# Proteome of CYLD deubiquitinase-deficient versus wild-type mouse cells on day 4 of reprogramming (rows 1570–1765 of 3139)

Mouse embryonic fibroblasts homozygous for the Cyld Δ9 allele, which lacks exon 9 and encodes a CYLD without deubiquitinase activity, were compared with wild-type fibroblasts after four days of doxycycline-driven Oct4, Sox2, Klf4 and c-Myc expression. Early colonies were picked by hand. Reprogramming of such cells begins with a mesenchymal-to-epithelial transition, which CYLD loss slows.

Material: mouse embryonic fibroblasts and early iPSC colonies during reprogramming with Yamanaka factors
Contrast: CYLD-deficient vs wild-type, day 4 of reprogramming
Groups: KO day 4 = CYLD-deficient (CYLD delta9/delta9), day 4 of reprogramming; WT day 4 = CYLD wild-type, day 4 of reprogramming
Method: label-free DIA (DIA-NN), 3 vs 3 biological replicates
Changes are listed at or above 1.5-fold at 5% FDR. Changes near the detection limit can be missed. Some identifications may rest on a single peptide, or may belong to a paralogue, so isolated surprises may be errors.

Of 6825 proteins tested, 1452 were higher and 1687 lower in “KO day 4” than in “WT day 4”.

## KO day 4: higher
gene name	accession	protein	fold	same direction in
Rbmx2	Q8R0F5	RNA-binding motif protein, X-linked 2	1.7-fold	3/3
Ddx49	Q4FZF3	Probable ATP-dependent RNA helicase DDX49	1.7-fold	3/3
Pds5b	Q4VA53	Sister chromatid cohesion protein PDS5 homolog B	1.7-fold	3/3
Galnt17	Q7TT15	Polypeptide N-acetylgalactosaminyltransferase 17	1.7-fold	3/3
Smarcd2	Q99JR8	SWI/SNF-related matrix-associated actin-dependent regulator of chromatin subfamily D member 2	1.7-fold	3/3
Prdx3	P20108	Thioredoxin-dependent peroxide reductase, mitochondrial	1.7-fold	3/3
Ndufa9	Q9DC69	NADH dehydrogenase [ubiquinone] 1 alpha subcomplex subunit 9, mitochondrial	1.7-fold	3/3
Immt	Q8CAQ8	MICOS complex subunit Mic60	1.7-fold	3/3
Polr2j	O08740	DNA-directed RNA polymerase II subunit RPB11	1.7-fold	3/3
Agpat5	Q9D1E8	1-acyl-sn-glycerol-3-phosphate acyltransferase epsilon	1.7-fold	3/3
Hibadh	Q99L13	3-hydroxyisobutyrate dehydrogenase, mitochondrial	1.7-fold	3/3
Lamtor4	Q8CF66	Ragulator complex protein LAMTOR4	1.7-fold	3/3
Tefm	Q5SSK3	Transcription elongation factor, mitochondrial	1.7-fold	3/3
Uqcrh	P99028	Cytochrome b-c1 complex subunit 6, mitochondrial	1.7-fold	3/3
Isy1	Q69ZQ2	Pre-mRNA-splicing factor ISY1 homolog	1.7-fold	3/3
Lrrc8a	Q80WG5	Volume-regulated anion channel subunit LRRC8A	1.7-fold	3/3
Adam15	O88839	Disintegrin and metalloproteinase domain-containing protein 15	1.7-fold	3/3
Surf4	Q64310	Surfeit locus protein 4	1.7-fold	3/3
Thnsl1	Q8BH55	Threonine synthase-like 1	1.7-fold	3/3
Ess2	O70279	Splicing factor ESS-2 homolog	1.7-fold	3/3
Lrrc59	Q922Q8	Leucine-rich repeat-containing protein 59	1.7-fold	3/3
Pigq	Q9QYT7	Phosphatidylinositol N-acetylglucosaminyltransferase subunit Q	1.7-fold	3/3
Smpdl3b	P58242	Acid sphingomyelinase-like phosphodiesterase 3b	1.7-fold	3/3
Eif2ak3	Q9Z2B5	Eukaryotic translation initiation factor 2-alpha kinase 3	1.7-fold	3/3
Mttp	O08601	Microsomal triglyceride transfer protein large subunit	1.7-fold	3/3
Rbm14	Q8C2Q3	RNA-binding protein 14	1.7-fold	3/3
Hspa9	P38647	Stress-70 protein, mitochondrial	1.7-fold	3/3
Uggt1	Q6P5E4	UDP-glucose:glycoprotein glucosyltransferase 1	1.7-fold	3/3
Armc10	Q9D0L7	Armadillo repeat-containing protein 10	1.7-fold	3/3
Lamtor5	Q9D1L9	Ragulator complex protein LAMTOR5	1.7-fold	3/3
Chp1	P61022	Calcineurin B homologous protein 1	1.7-fold	3/3
Trrap	Q80YV3	Transformation/transcription domain-associated protein	1.7-fold	3/3
Dgat1	Q9Z2A7	Diacylglycerol O-acyltransferase 1	1.7-fold	3/3
Dcakd	Q8BHC4	Dephospho-CoA kinase domain-containing protein	1.7-fold	3/3
C4b	P01029	Complement C4-B	1.7-fold	3/3
Synj2bp	Q9D6K5	Synaptojanin-2-binding protein	1.7-fold	3/3
Edil3	O35474	EGF-like repeat and discoidin I-like domain-containing protein 3	1.7-fold	3/3
Zfp808	B8JJZ4	Zinc finger protein 808	1.7-fold	3/3
Fam8a1	Q3URQ4	Family with sequence similarity 8, member A1	1.7-fold	3/3
Slc25a42	Q8R0Y8	Mitochondrial coenzyme A transporter SLC25A42	1.7-fold	3/3
Ddx54	Q8K4L0	ATP-dependent RNA helicase DDX54	1.7-fold	3/3
Mtg1	Q8R2R6	Mitochondrial ribosome-associated GTPase 1	1.7-fold	3/3
Mrps30	Q9D0G0	Large ribosomal subunit protein mL65	1.7-fold	3/3
Arl6ip1	Q9JKW0	ADP-ribosylation factor-like protein 6-interacting protein 1	1.7-fold	3/3
Pomk	Q3TUA9	Protein O-mannose kinase	1.7-fold	3/3
Zkscan3	Q91VW9	Zinc finger protein with KRAB and SCAN domains 3	1.7-fold	3/3
Colec12	Q8K4Q8	Collectin-12	1.7-fold	3/3
Gpnmb	Q99P91	Transmembrane glycoprotein NMB	1.7-fold	2/2
Mrs2	Q5NCE8	Magnesium transporter MRS2 homolog, mitochondrial	1.7-fold	3/3
Slc15a4	Q91W98	Solute carrier family 15 member 4	1.7-fold	3/3
Rpn2	Q9DBG6	Dolichyl-diphosphooligosaccharide--protein glycosyltransferase subunit 2	1.7-fold	3/3
Tfrc	Q62351	Transferrin receptor protein 1	1.7-fold	3/3
Sfpq/Nono	Q8VIJ6	Splicing factor, proline- and glutamine-rich	1.7-fold	3/3
Suclg1	Q9WUM5	Succinate--CoA ligase [ADP/GDP-forming] subunit alpha, mitochondrial	1.7-fold	3/3
Rsl24d1	Q99L28	Probable ribosome biogenesis protein RLP24	1.7-fold	3/3
Suclg2	Q9Z2I8	Succinate--CoA ligase [GDP-forming] subunit beta, mitochondrial	1.7-fold	3/3
Pgrmc2	Q80UU9	Membrane-associated progesterone receptor component 2	1.7-fold	3/3
Tmem238	A9JSM3	Transmembrane protein 238	1.7-fold	3/3
Krr1	Q8BGA5	KRR1 small subunit processome component homolog	1.7-fold	3/3
Mboat7	Q8CHK3	Membrane-bound acylglycerophosphatidylinositol O-acyltransferase MBOAT7	1.7-fold	3/3
Brix1	Q9DCA5	Ribosome biogenesis protein BRX1 homolog	1.7-fold	3/3
Bcat2	O35855	Branched-chain-amino-acid aminotransferase, mitochondrial	1.7-fold	3/3
Mrpl53	Q9D1H8	Large ribosomal subunit protein mL53	1.7-fold	3/3
Tmem33	Q9CR67	Transmembrane protein 33	1.7-fold	3/3
Mrps2	Q924T2	Small ribosomal subunit protein uS2m	1.7-fold	3/3
Clk3	O35492	Dual specificity protein kinase CLK3	1.7-fold	3/3
St6galnac4	Q9R2B6	Alpha-N-acetyl-neuraminyl-2,3-beta-galactosyl-1,3-N-acetyl-galactosaminide alpha-2,6-sialyltransferase	1.7-fold	3/3
Egfr	Q01279	Epidermal growth factor receptor	1.7-fold	3/3
Ecsit	Q9QZH6	Evolutionarily conserved signaling intermediate in Toll pathway, mitochondrial	1.7-fold	3/3
Mecr	Q9DCS3	Enoyl-[acyl-carrier-protein] reductase, mitochondrial	1.7-fold	3/3
Mphosph8	Q3TYA6	M-phase phosphoprotein 8	1.7-fold	3/3
Lrpprc	Q6PB66	Leucine-rich PPR motif-containing protein, mitochondrial	1.7-fold	3/3
Kmt2a	P55200	Histone-lysine N-methyltransferase 2A	1.7-fold	3/3
Tnxb	A0A5F8MPH8	Tenascin XB	1.7-fold	2/2
Gtf3c3	Q3TMP1	General transcription factor IIIC, polypeptide 3	1.7-fold	3/3
Vapb	Q9QY76	Vesicle-associated membrane protein-associated protein B	1.7-fold	3/3
Rps19bp1	Q8C6B9	Active regulator of SIRT1	1.7-fold	3/3
Agk	Q9ESW4	Acylglycerol kinase, mitochondrial	1.7-fold	3/3
Vdac2	Q60930	Non-selective voltage-gated ion channel VDAC2	1.7-fold	3/3
Mthfd2	P18155	Bifunctional methylenetetrahydrofolate dehydrogenase/cyclohydrolase, mitochondrial	1.7-fold	3/3
Q9D7E4	Q9D7E4	UPF0449 protein C19orf25 homolog	1.7-fold	3/3
Fads2	Q9Z0R9	Acyl-CoA 6-desaturase	1.7-fold	3/3
Recql4	Q75NR7	ATP-dependent DNA helicase Q4	1.7-fold	3/3
Adcy3	Q8VHH7	Adenylate cyclase type 3	1.7-fold	3/3
Zfhx3	Q61329	Zinc finger homeobox protein 3	1.7-fold	3/3
Mrps27	Q8BK72	Small ribosomal subunit protein mS27	1.7-fold	3/3
Isg20l2	Q3U1G5	Interferon-stimulated 20 kDa exonuclease-like 2	1.7-fold	3/3
Rrp7a	Q9D1C9	Ribosomal RNA-processing protein 7 homolog A	1.7-fold	3/3
Gm55359	A0A2I3BQS8	Complex1_LYR_dom domain-containing protein	1.7-fold	3/3
Ndufab1	Q9CR21	Acyl carrier protein, mitochondrial	1.7-fold	3/3
Mto1	Q923Z3	5-taurinomethyluridine-[tRNA] synthase subunit MTO1, mitochondrial	1.7-fold	3/3
Ears2	Q9CXJ1	Nondiscriminating glutamyl-tRNA synthetase EARS2, mitochondrial	1.7-fold	3/3
Oat	P29758	Ornithine aminotransferase, mitochondrial	1.7-fold	3/3
Oxa1l	Q8BGA9	Mitochondrial inner membrane protein OXA1L	1.7-fold	3/3
Ndufb9	Q9CQJ8	NADH dehydrogenase [ubiquinone] 1 beta subcomplex subunit 9	1.7-fold	3/3
Ndufa8	Q9DCJ5	NADH dehydrogenase [ubiquinone] 1 alpha subcomplex subunit 8	1.7-fold	3/3
Lin54	Q571G4	Protein lin-54 homolog	1.7-fold	3/3
Slc25a24	Q8BMD8	Mitochondrial adenyl nucleotide antiporter SLC25A24	1.7-fold	3/3

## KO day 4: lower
gene	accession	description	fold	same direction in
Pkp1	P97350	Plakophilin-1	2-fold	3/3
Eml1	Q05BC3	Echinoderm microtubule-associated protein-like 1	2-fold	3/3
Pacsin2	Q9WVE8	Protein kinase C and casein kinase substrate in neurons protein 2	2-fold	3/3
Kif13b	A0A286YCV9	Kinesin family member 13B	2-fold	3/3
Fhl3	Q9R059	Four and a half LIM domains protein 3	2-fold	3/3
Glrx3	Q9CQM9	Glutaredoxin-3	2-fold	3/3
Arf4/Arf5	P61750	ADP-ribosylation factor 4	2-fold	3/3
Mtpn	P62774	Myotrophin	2-fold	3/3
Psmd5	Q8BJY1	26S proteasome non-ATPase regulatory subunit 5	2-fold	3/3
Lrrc42	Q8R2U7	Leucine-rich repeat-containing protein 42	2-fold	3/3
Tango2	P54797	Transport and Golgi organization 2 homolog	2-fold	3/3
Mcts1	Q9DB27	Malignant T-cell-amplified sequence 1	2-fold	3/3
Gatd1	Q8BFQ8	Glutamine amidotransferase-like class 1 domain-containing protein 1	2-fold	3/3
Esd	Q9R0P3	S-formylglutathione hydrolase	2-fold	3/3
Arl6ip4	Q9JM93	ADP-ribosylation factor-like protein 6-interacting protein 4	2-fold	3/3
Paics	Q9DCL9	Bifunctional phosphoribosylaminoimidazole carboxylase/phosphoribosylaminoimidazole succinocarboxamide synthetase	2-fold	3/3
Ankrd52	Q8BTI7	Serine/threonine-protein phosphatase 6 regulatory ankyrin repeat subunit C	2-fold	3/3
Grb2	Q60631	Growth factor receptor-bound protein 2	2-fold	3/3
Ctps2/Ctps1	P70303	CTP synthase 2	2-fold	3/3
Zswim8	Q3UHH1	Zinc finger SWIM domain-containing protein 8	2-fold	3/3
Nbea	Q9EPN1	Neurobeachin	2-fold	3/3
Ampd2	Q9DBT5	AMP deaminase 2	2-fold	3/3
Wasl	Q91YD9	Actin nucleation-promoting factor WASL	2-fold	3/3
Lrrc47	Q505F5	Leucine-rich repeat-containing protein 47	2-fold	3/3
Cyp4f39	Q8BGU0	Cytochrome P450, family 4, subfamily f, polypeptide 39	2-fold	3/3
Gars1	Q9CZD3	Glycine--tRNA ligase	2-fold	3/3
Fra10ac1	Q8BP78	Protein FRA10AC1 homolog	2-fold	3/3
Psme2	P97372	Proteasome activator complex subunit 2	2-fold	3/3
Chmp3	Q9CQ10	Charged multivesicular body protein 3	2-fold	3/3
Phactr4	Q501J7	Phosphatase and actin regulator 4	2-fold	3/3
Naa25	Q8BWZ3	N-alpha-acetyltransferase 25, NatB auxiliary subunit	2-fold	3/3
Zftraf1	P0DW87	Zinc finger TRAF-type-containing protein 1	2-fold	2/2
Enah	Q03173	Protein enabled homolog	2-fold	3/3
Psma5	Q9Z2U1	Proteasome subunit alpha type-5	2-fold	3/3
Gale	Q8R059	UDP-glucose 4-epimerase	2-fold	3/3
Nars1	Q8BP47	Asparagine--tRNA ligase, cytoplasmic	2-fold	3/3
Tbc1d2	B1AVH7	TBC1 domain family member 2A	2-fold	3/3
Ppp1r18	Q8BQ30	Phostensin	2-fold	3/3
Mettl26	Q9DCS2	Methyltransferase-like 26	2-fold	3/3
Trappc12	Q8K2L8	Trafficking protein particle complex subunit 12	2-fold	3/3
Pcmt1	P23506	Protein-L-isoaspartate(D-aspartate) O-methyltransferase	2-fold	3/3
Nadk	P58058	NAD kinase	2-fold	3/3
Fam120b	Q6RI63	Constitutive coactivator of peroxisome proliferator-activated receptor gamma	2-fold	3/3
Fkbp15	Q6P9Q6	FK506-binding protein 15	2-fold	3/3
Gsk3b	Q9WV60	Glycogen synthase kinase-3 beta	2-fold	3/3
Ppp2r2a	Q6P1F6	Serine/threonine-protein phosphatase 2A 55 kDa regulatory subunit B alpha isoform	2-fold	3/3
Ppp3ca	P63328	Protein phosphatase 3 catalytic subunit alpha	2-fold	3/3
Nudc	O35685	Nuclear migration protein nudC	2-fold	3/3
Nab2	Q61127	NGFI-A-binding protein 2	2-fold	3/3
Ccdc25	Q78PG9	Coiled-coil domain-containing protein 25	2-fold	3/3
Sec16a	E9QAT4	Protein transport protein Sec16A	2-fold	3/3
Shroom2	A2ALU4	Protein Shroom2	2-fold	3/3
Uba52	P62984	Ubiquitin-ribosomal protein eL40 fusion protein	2-fold	3/3
Dnajc9	Q91WN1	DnaJ homolog subfamily C member 9	2-fold	3/3
Alkbh5	Q3TSG4	RNA demethylase ALKBH5	2-fold	3/3
Ywhaq	P68254	14-3-3 protein theta	2-fold	3/3
Klc4	Q9DBS5	Kinesin light chain 4	2-fold	3/3
Eif2b5	Q8CHW4	Translation initiation factor eIF2B subunit epsilon	2-fold	3/3
Rps6kb2	Q9Z1M4	Ribosomal protein S6 kinase beta-2	2-fold	3/3
Dctd	Q8K2D6	Deoxycytidylate deaminase	2-fold	3/3
Trim2	Q9ESN6	Tripartite motif-containing protein 2	2-fold	2/2
Esrp1/Esrp2	Q3US41	Epithelial splicing regulatory protein 1	2-fold	3/3
Cse1l	Q9ERK4	Exportin-2	1.9-fold	3/3
Eif2a	Q8BJW6	Eukaryotic translation initiation factor 2A	1.9-fold	3/3
S100a4	P07091	Protein S100-A4	1.9-fold	3/3
Yrdc	Q3U5F4	Threonylcarbamoyl-AMP synthase	1.9-fold	3/3
Hmgb3	O54879	High mobility group protein B3	1.9-fold	3/3
Mast4	Q811L6	Microtubule-associated serine/threonine-protein kinase 4	1.9-fold	3/3
Tom1l2	Q5SRX1	TOM1-like protein 2	1.9-fold	3/3
Psmb4	P99026	Proteasome subunit beta type-4	1.9-fold	3/3
Cfdp1	O88271	Craniofacial development protein 1	1.9-fold	3/3
Dffa	O54786	DNA fragmentation factor subunit alpha	1.9-fold	3/3
Tsc2	Q61037	Tuberin	1.9-fold	3/3
Nhlrc2	Q8BZW8	NHL repeat-containing protein 2	1.9-fold	3/3
Maged1	Q9QYH6	Melanoma-associated antigen D1	1.9-fold	3/3
Lrba	Q9ESE1	Lipopolysaccharide-responsive and beige-like anchor protein	1.9-fold	3/3
Ccdc102a	Q3TMW1	Coiled-coil domain-containing protein 102A	1.9-fold	3/3
Appl1	Q8K3H0	DCC-interacting protein 13-alpha	1.9-fold	3/3
Naa20	P61600	N-alpha-acetyltransferase 20	1.9-fold	3/3
Psma6	Q9QUM9	Proteasome subunit alpha type-6	1.9-fold	3/3
Zzef1	Q5SSH7	Zinc finger ZZ-type and EF-hand domain-containing protein 1	1.9-fold	3/3
Paip1	Q8VE62	Polyadenylate-binding protein-interacting protein 1	1.9-fold	3/3
Synj2	Q9D2G5	Synaptojanin-2	1.9-fold	3/3
Cops3	O88543	COP9 signalosome complex subunit 3	1.9-fold	3/3
Septin8	Q8CHH9	Septin-8	1.9-fold	3/3
Sms	P97355	Spermine synthase	1.9-fold	3/3
Zmiz1	Q6P1E1	Zinc finger MIZ domain-containing protein 1	1.9-fold	3/3
Otogl	F7A4A7	Otogelin-like protein	1.9-fold	3/3
Cops7b	Q8BV13	COP9 signalosome complex subunit 7b	1.9-fold	3/3
Fdft1	P53798	Squalene synthase	1.9-fold	3/3
Lsm14a	Q8K2F8	Protein LSM14 homolog A	1.9-fold	3/3
Ogfod1	Q3U0K8	Prolyl 3-hydroxylase OGFOD1	1.9-fold	3/3
Lrrfip2	Q91WK0	Leucine-rich repeat flightless-interacting protein 2	1.9-fold	3/3
Ubap2	Q91VX2	Ubiquitin-associated protein 2	1.9-fold	3/3
Sae1	Q9R1T2	SUMO-activating enzyme subunit 1	1.9-fold	3/3
Pten	O08586	Phosphatidylinositol 3,4,5-trisphosphate 3-phosphatase and dual-specificity protein phosphatase PTEN	1.9-fold	3/3
Arhgef5	E9Q7D5	Rho guanine nucleotide exchange factor 5	1.9-fold	3/3
Ranbp1	P34022	Ran-specific GTPase-activating protein	1.9-fold	3/3